FAL1 ATP-dependent RNA helicase FAL1, Saccharomyces cerevisiae [Q12099]

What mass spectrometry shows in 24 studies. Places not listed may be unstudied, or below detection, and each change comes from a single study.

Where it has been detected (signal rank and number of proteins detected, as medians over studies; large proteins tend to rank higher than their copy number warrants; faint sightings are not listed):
* cultured cells  no. 2100 of 3900 (21 studies, middle half 2000 to 2400)

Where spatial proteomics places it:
* nucleus  yeast cells

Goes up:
* Saccharomyces cerevisiae chemostat cultures at dilution rate 0.2 per hour | nitrogen limitation (C/N 50) vs carbon limitation | 1.7-fold (n=2)
* Saccharomyces cerevisiae cells | 30 min recovery vs YPE growth, wild type | 1.5-fold (n=3)
* Saccharomyces cerevisiae cells | 2 h recovery vs YPE growth, wild type | 2-fold (n=3)

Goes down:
* wild-type Saccharomyces cerevisiae cells grown in SCD medium | tunicamycin (4 h) vs untreated | 2.6-fold (n=4)
* wild-type Saccharomyces cerevisiae cells grown in SCD medium | tunicamycin (2 h) vs untreated | 1.6-fold (n=4)
* wild-type Saccharomyces cerevisiae cells grown in SCD medium | rpn4 deletion vs wild type, both untreated | 1.7-fold (n=4)
* wild-type Saccharomyces cerevisiae cells grown in SCD medium | tunicamycin (4 h) vs untreated, in rpn4 deletion cells | 2.5-fold (n=4)
* whole-cell homogenate of Saccharomyces cerevisiae (strain SSY122) cells grown in SCD medium | 8 mM DTT (2 h) vs untreated | 1.7-fold (n=3)
* whole-cell homogenate of Saccharomyces cerevisiae (strain SSY122) cells grown in SCD medium | 2 ug/ml tunicamycin (3 h) vs untreated | 1.9-fold (n=3)
* Saccharomyces cerevisiae cells | ethanol vs glucose as carbon source, wild type | 1.5-fold (n=4)